## Protein disulfide isomerase Creld1 (Creld1), Mus musculus [Q91XD7]

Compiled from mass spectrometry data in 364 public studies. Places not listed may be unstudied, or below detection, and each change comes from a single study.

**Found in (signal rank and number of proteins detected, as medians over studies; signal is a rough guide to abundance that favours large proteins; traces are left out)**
• dorsal root ganglion: #870 of 7900 (3 studies, 860 to 1200)
• gonadal white adipocytes: #910 of 7600 (1 study)
• calvaria: #880 of 4600 (1 study)
• forebrain excitatory neurons: #900 of 4700 (1 study)
• cerebrospinal fluid: #680 of 1900 (1 study)
• cerebral microvessels: #750 of 2300 (1 study)
• cortex: #1000 of 4200 (3 studies, 890 to 2800)
• lung fibroblasts: #1400 of 7100 (1 study)
• epididymal white adipose tissue: #1100 of 4800 (5 studies, 1100 to 2600)
• thoracic aorta: #1500 of 7900 (1 study)
• Neuro-2a cells: #1400 of 6900 (3 studies, 1400 to 4000)
• visceral adipose tissue: #1400 of 6300 (2 studies, 1300 to 1600)
• GT1-7 cells: #1100 of 3700 (1 study)
• pulmonary artery smooth muscle cells: #870 of 2200 (1 study)
• subcutaneous adipose tissue: #1500 of 6200 (2 studies, 1400 to 1600)
• podocytes: #1500 of 5500 (2 studies, 1300 to 1700)
• adipose tissue: #1700 of 6500 (1 study)
• cultured hippocampal neurons: #1400 of 4400 (1 study)
• thalamus: #2000 of 8800 (1 study)
• tibialis anterior muscle: #940 of 2000 (1 study)
• diaphragm: #1700 of 6100 (1 study)
• kidney glomerulus: #2000 of 8800 (1 study)
• quadriceps muscle: #1200 of 3100 (3 studies, 1200 to 1700)
• subcutaneous white adipose tissue: #1800 of 6900 (2 studies, 1800 to 1900)
• NSC-34 cells: #1800 of 6300 (1 study)
• MIN6 cells: #1700 of 5600 (2 studies, 1500 to 1900)
• prefrontal cortex: #1700 of 5600 (4 studies, 1400 to 2100)
• cardiac outflow tract: #1900 of 6200 (1 study)
• N9 microglia: #1900 of 6300 (1 study)
• Purkinje cells: #1200 of 2600 (1 study)
• cortical astrocytes: #1900 of 6500 (1 study)
• muscle-tendon junction: #1400 of 3400 (1 study)
• nucleus pulposus: #1500 of 4300 (1 study)
• extensor digitorum longus muscle: #1400 of 3400 (2 studies, 1100 to 1700)
• inhibitory forebrain neurons: #1600 of 3800 (1 study)
• B16 cells: #1900 of 5600 (1 study)
• dentate gyrus: #1600 of 3800 (2 studies, 1400 to 1900)
• cardiac endothelial cells: #1200 of 2100 (1 study)
• right atrium: #2000 of 5500 (2 studies, 1700 to 2300)
• striatum: #2100 of 5700 (7 studies, 1000 to 3200)
• hypothalamus: #2200 of 6200 (6 studies, 940 to 3900)
• skeletal muscle: #1700 of 3800 (8 studies, middle half 1400 to 2400)
• left atrium: #2000 of 5300 (2 studies, 1900 to 2200)
• spinal cord neural stem cells: #2000 of 5400 (1 study)
• cerebral cortex: #2200 of 6300 (11 studies, middle half 2000 to 2400)
• right ventricle: #2000 of 4900 (2 studies)
• skeletal muscle fibers: #1200 of 1800 (1 study)
• immortalized bone marrow-derived macrophages: #1600 of 3200 (2 studies, 1500 to 1700)
• superior mesenteric artery: #1400 of 2400 (1 study)
• gastrocnemius muscle: #1900 of 4100 (3 studies, 1600 to 2100)
• olfactory bulb: #2100 of 5200 (2 studies, 1500 to 2600)
• cortical neurons: #2200 of 5800 (6 studies, 1900 to 2700)
• lung: #2400 of 6600 (9 studies, middle half 2200 to 2800)
• calvarial osteoblasts: #2100 of 4800 (1 study)
• brown adipose tissue: #2000 of 4700 (7 studies, 1100 to 3100)
• left ventricle: #2100 of 4900 (3 studies, 1900 to 3800)
• ventral tegmental area: #1700 of 3200 (1 study)
• muscle: #1800 of 3500 (2 studies, 1600 to 2000)
• brain: #2300 of 5800 (33 studies, middle half 1800 to 3000)
• glomerulus: #2000 of 4200 (3 studies, 1600 to 2800)
• KP-1 cells: #1800 of 3600 (1 study)
• lung tumor: #2300 of 5500 (1 study)
• brain endothelial cells: #2100 of 4900 (4 studies, 1900 to 2500)
• cancer-associated fibroblasts: #2300 of 5500 (1 study)
• sciatic nerve: #2500 of 6400 (5 studies, 1700 to 3200)
• hepatocytes: #2300 of 5300 (4 studies, 1500 to 3400)
• hippocampal neurons: #2700 of 7300 (2 studies, 2200 to 3300)
• pelvis: #2500 of 6100 (1 study)
• primary neurons: #3100 of 9200 (1 study)
• cerebellum: #2500 of 6000 (7 studies, 1300 to 2800)
• cortico-hippocampal neurons: #2000 of 3800 (1 study)
• KPK cells: #2000 of 3700 (1 study)
• tendon: #2000 of 3600 (1 study)
• hippocampus: #2300 of 4800 (31 studies, middle half 1500 to 2700)
• liver: #2400 of 5300 (60 studies, middle half 1800 to 2900)
• primary myoblasts: #2400 of 5000 (2 studies, 2000 to 2800)
• bEnd.3 cells: #2500 of 5300 (2 studies, 2000 to 2900)
• spinal cord: #2500 of 5400 (2 studies, 2400 to 2600)
• heart: #2300 of 4700 (13 studies, middle half 2200 to 3100)
• liver sinusoidal endothelial cells: #2800 of 6500 (1 study)
• sperm: #2300 of 4600 (2 studies, 1800 to 2800)
• skin fibroblasts: #2500 of 5400 (1 study)
• forearm bone: #2700 of 6400 (1 study)
• embryo head: #3000 of 7400 (1 study)
• dentate gyrus granule cell layer: #2100 of 3700 (1 study)
• tenocytes: #2800 of 6200 (1 study)
• kidney tubules: #2700 of 6100 (2 studies, 2700 to 2800)
• heart left ventricle: #2500 of 5000 (3 studies, 2300 to 2600)
• lens: #2000 of 3200 (1 study)
• bone marrow-derived macrophages: #2800 of 6200 (6 studies, 2000 to 3500)
• aorta: #2400 of 4600 (2 studies, 2200 to 2700)
• liver-recruited macrophages: #2400 of 4600 (1 study)
• cortical neurons (Mus musculus with West Nile virus): #2500 of 4800 (1 study)
• J774A.1 cells: #2800 of 5900 (1 study)
• C2C12 myotubes: #2700 of 5400 (2 studies, 2400 to 2900)
• circle of Willis: #2300 of 4000 (1 study)
• macrophages: #2700 of 5500 (2 studies, 2400 to 3100)
• femur: #3000 of 6200 (1 study)
• neural retina: #3000 of 6200 (2 studies, 2600 to 3400)
• retina: #3000 of 5900 (6 studies, 1400 to 3900)
• pancreatic islets: #3000 of 5900 (5 studies, 76 to 4700)
• soleus muscle: #2700 of 5000 (3 studies, 1700 to 3000)
• nucleus accumbens: #2800 of 5400 (1 study)
• mIMCD-3 cells: #2800 of 5100 (2 studies, 2500 to 3100)
• ovary: #3300 of 6900 (2 studies, 2600 to 3900)
• alveolar type 2 cells: #2400 of 3700 (1 study)
• cardiomyocytes: #3000 of 5800 (2 studies, 2200 to 3800)
• intestine: #3500 of 7800 (2 studies, 3400 to 3700)
• lung adenocarcinoma cells: #3000 of 5500 (1 study)
• cultured microglia: #3400 of 7000 (1 study)
• kidney: #3200 of 6200 (10 studies, middle half 2700 to 4500)
• colon: #3700 of 8200 (4 studies, 2100 to 6900)
• pericytes: #2900 of 5000 (1 study)
• stomach: #3700 of 8000 (2 studies, 3200 to 4200)
• reprogrammed hepatocytes: #2600 of 3800 (1 study)
• glomerular endothelial cells: #2600 of 4000 (1 study)
• spinal cord stem cell cultures: #3000 of 4900 (1 study)
• testis: #3900 of 8500 (4 studies, 1600 to 4400)
• posterior presomitic mesoderm: #3800 of 7800 (1 study)
• corpus callosum: #3100 of 5100 (2 studies, 2900 to 3200)
• RAW264.7 cells: #3300 of 5700 (2 studies, 3200 to 3300)
• pancreatic cancer cells: #3700 of 7100 (1 study)
• peritoneal macrophages: #3700 of 6800 (1 study)
• embryonic fibroblasts: #3600 of 6400 (8 studies, middle half 1800 to 4300)
• CD8+ T cells: #4000 of 7700 (2 studies, 2800 to 5200)
• forebrain: #4000 of 7600 (1 study)
• embryonic stem cells: #3800 of 6800 (7 studies, 2800 to 5000)
• astrocytes: #3700 of 6200 (1 study)
• MEF cells: #3400 of 5100 (1 study)
• B16-F10 cells: #4100 of 7400 (1 study)
• microglia: #4000 of 7000 (5 studies, 1500 to 4400)
• spinal cord macrophages: #4400 of 8400 (1 study)
• spleen: #4500 of 8300 (1 study)
• mast cells: #4000 of 6600 (1 study)
• neural stem cells: #4000 of 6500 (2 studies, 2700 to 5300)
• LM3 cells: #3800 of 5800 (1 study)
• BV-2 cells: #4600 of 8100 (1 study)
• IMG microglial cells: #4600 of 7700 (2 studies, 4100 to 5100)
• CGR8 cells: #4100 of 6000 (1 study)
• anterior presomitic mesoderm: #4700 of 7800 (1 study)
• splenic red pulp macrophages: #4400 of 6400 (1 study)
• pluripotent stem cells: #4600 of 7000 (1 study)
• fibroblasts: #4900 of 7900 (1 study)
• glomeruli: #5500 of 9700 (1 study)
• pancreas: #5100 of 7900 (1 study)
• somites: #5100 of 7800 (1 study)

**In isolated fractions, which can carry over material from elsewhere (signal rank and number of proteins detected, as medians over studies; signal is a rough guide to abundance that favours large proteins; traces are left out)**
• bone marrow, membranes: #660 of 8900 (1 study)
• mesothelial cells, membranes: #640 of 6000 (1 study)
• brain, extracellular vesicles: #600 of 2900 (2 studies, 530 to 670)
• small intestinal epithelial cells, membranes: #1000 of 6400 (1 study)
• lung, extracellular vesicles: #660 of 2600 (1 study)
• GT1-7 cells, light organelle pellet: #830 of 3500 (1 study)
• GT1-7 cells, mitochondria: #830 of 3400 (1 study)
• brown adipose tissue, mitochondria: #1200 of 4300 (1 study)
• striatum, synaptosomes: #1700 of 7800 (1 study)
• gonadal white adipocytes, culture medium: #1600 of 6900 (1 study)
• cerebral cortex, synaptosomes: #2200 of 8100 (1 study)
• hippocampus, synaptosomes: #2300 of 8100 (1 study)

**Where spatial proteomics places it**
• endoplasmic reticulum and golgi apparatus: E14TG2a cells
• endoplasmic reticulum: cortical neurons

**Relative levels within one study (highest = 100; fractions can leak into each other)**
• podocytes 100, glomerular endothelial cells 38, mesangial cells 34
• liver 100, brain 98, kidney 45
• dorsal root ganglion 100, dorsal spinal cord 33, sciatic nerve 22, paw skin 12

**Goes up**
• Myc knockout vs control, in splenic follicular B cells from mice, sorted and activated in culture with anti-IgM and IL-4 for 24 h: 1.6x (n=3)
• obese vs lean mice, ultracentrifugation-isolated AdEVs, in adipocyte-derived extracellular vesicles from epididymal white adipose tissue of male C57BL/6J mice, isolated by ultracentrifugation: 2.1x (n=4)
• TLR9 ligand added vs none, in wild-type B cells stimulated with anti-IgM and anti-CD40, in splenic CD23+ B cells from mice, purified and stimulated in vitro: 1.4x (n=4)
• 24 h starvation vs untreated, in cultured Kras-driven mouse cancer cells (PMXS vector control line): 1.3x (n=3)
• CD3/CD28 activation for 24 h vs non-stimulated, empty vector, in primary CD4+ T cells from mice transduced with an empty vector: 1.8x (n=4)
• CD3/CD28 activation for 48 h vs non-stimulated, empty vector, in primary CD4+ T cells from mice transduced with an empty vector: 2.9x (n=4)
• CYLD-deficient vs wild-type, day 3 of reprogramming, in mouse embryonic fibroblasts and early iPSC colonies during reprogramming with Yamanaka factors: 1.9x (n=3)
• 2i + LIF medium vs serum + LIF medium, in 46C mouse embryonic stem cells: 1.6x (n=2)
• young plasma sEV injection vs PBS injection, in hippocampus of 21-month-old male C57BL/6J mice: 1.7x (n=4)
• high-fat diet-induced obesity vs chow-fed control, in inguinal white adipose tissue of adult male C57BL/6J mice: 1.7x (n=5)
• hepatocyte-specific Atg7 knockout vs control, in cytoplasmic fraction of livers from 3-month-old C57BL/6 mice: 1.8x
• hepatocyte Atg7 knockout with p62 S351A vs control, in cytoplasmic fraction of livers from 3-month-old C57BL/6 mice: 2.1x
• hepatocyte Atg7 knockout with p62 T352A vs control, in cytoplasmic fraction of livers from 3-month-old C57BL/6 mice: 1.8x
• 450 mOsm/l medium vs 350 mOsm/l control, both at 37 °C, in quiescent primary lung fibroblasts from mice, grown to confluence in culture: 1.4x (n=2)
• E15.5 vs E14, in neocortex lysate of CD-1 mice: 2.5x (n=3)
• ERK inhibitor (24 h) vs DMSO, in primary myoblasts isolated from mouse gastrocnemius muscle and expanded in culture: 3x (n=3)
• zygotene vs leptotene spermatocytes, in sorted male germ cells from mouse testis: quantified only in Zygotene (n=3)
• hypoxia vs normoxia, wild type, in murine T cells: 2.1x (n=4)
• pathogenic Th2 (TSLP + anti-GITR) vs classical Th2 polarisation, in HDAC1 knockout cells, in in vitro polarised CD4+ T cells from spleen and lymph nodes of mice: 1.4x (n=4)
• high-fat diet vs control diet, in visceral white adipose tissue of adult male C57BL/6 mice: 1.7x (n=6)

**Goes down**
• 24 h of epiblast-like cell induction vs untreated, in mouse embryonic stem cells (E14TG2a) differentiated towards epiblast-like cells: 1.6x (n=4)
• 48 h of epiblast-like cell induction vs untreated, in mouse embryonic stem cells (E14TG2a) differentiated towards epiblast-like cells: 2.7x (n=4)
• 72 h of epiblast-like cell induction vs untreated, in mouse embryonic stem cells (E14TG2a) differentiated towards epiblast-like cells: 2.3x (n=4)
• CHIR99021 only (PD0325901 withdrawn) for 3 days vs 2iL, in mouse E14Tg2a embryonic stem cells: quantified only in 2iL control (n=3)
• C26 tumour-bearing cachexia vs PBS control, both vehicle-treated, in liver of adult male CD2F1 mice: 1.6x (n=4)
• early diplotene vs late pachytene spermatocytes, in sorted male germ cells from mouse testis: quantified only in Late pachytene (n=3)

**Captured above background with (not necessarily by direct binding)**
• PSD95 turboID vs no turboID, in streptavidin pull-downs of biotinylated proteins from mouse cortical neurons: quantified only in PSD95 turboID (n=2)

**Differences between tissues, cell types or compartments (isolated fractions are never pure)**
• isolated brain endothelial cells vs full brain tissue, in Mus musculus: 1.6x lower (n=4)
• cerebellum vs hippocampus, males, in Mus musculus synaptic membranes: 1.7x lower (n=4)
• dorsal spinal cord vs dorsal root ganglia, in Mus musculus: 2.9x lower (n=6)
• kidney vs brain, in Mus musculus: 2.2x lower (n=2)
• kidney vs brain, in Mus musculus: 1.7x lower (n=2)
• lung vs liver, ZT7, in Mus musculus nuclear extract: 1.6x higher (n=3)
• podocytes vs endothelial cells, in Mus musculus: 2.4x higher (n=5)